**Plasmodium falciparum PF3D7_0608400 (Uncharacterized protein) [C6KST2]**

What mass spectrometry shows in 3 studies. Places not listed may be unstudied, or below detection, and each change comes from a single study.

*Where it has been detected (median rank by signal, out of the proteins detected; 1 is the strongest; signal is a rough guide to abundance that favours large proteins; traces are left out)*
gametocytes | no. 1400 of 4300 (1 study)
cultured cells | no. 1400 of 4100 (1 study)
stage V gametocytes | no. 1000 of 2300 (1 study)

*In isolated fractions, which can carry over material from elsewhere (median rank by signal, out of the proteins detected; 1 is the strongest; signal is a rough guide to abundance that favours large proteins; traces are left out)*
gametocytes, 45-60% sucrose fraction | no. 340 of 1700 (1 study)
gametocytes, 35-45% sucrose fraction | no. 360 of 1700 (1 study)

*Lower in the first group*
GID1 knockout vs wild type, in Plasmodium falciparum parasites in cultured human red blood cells, whole cell lysate: 2.5× (n=5)
GD1 knockout vs wild type, day 5, in Plasmodium falciparum gametocytes in cultured human red blood cells: 1.6× (n=5)